# BT_1695 – Outer membrane efflux protein in Bacteroides thetaiotaomicron [Q8A730]

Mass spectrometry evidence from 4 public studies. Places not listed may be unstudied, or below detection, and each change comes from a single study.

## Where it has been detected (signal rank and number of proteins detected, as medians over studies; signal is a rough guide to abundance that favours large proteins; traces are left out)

cultured cells — rank 940 of 2000 (2 studies, 930 to 960)

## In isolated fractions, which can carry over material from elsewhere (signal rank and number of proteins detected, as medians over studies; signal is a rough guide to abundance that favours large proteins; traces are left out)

cultured cells, membranes — rank 340 of 3200 (1 study)

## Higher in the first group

glucose-6-phosphate dehydrogenase (BT1221) deletion vs wild type, in outer membrane vesicles from cultures of Bacteroides thetaiotaomicron VPI-5482: 2.9× (n=5)
BT1221 (G6PDH) deletion vs wild type, in whole cells of Bacteroides thetaiotaomicron VPI-5482: 2.9× (n=6)
rokA (glucokinase) deletion vs wild type, in whole cells of Bacteroides thetaiotaomicron VPI-5482: 3.7× (n=5)
rokA deletion in ppGpp0 background vs ppGpp0 alone, in whole cells of Bacteroides thetaiotaomicron VPI-5482: 3.5× (n=6)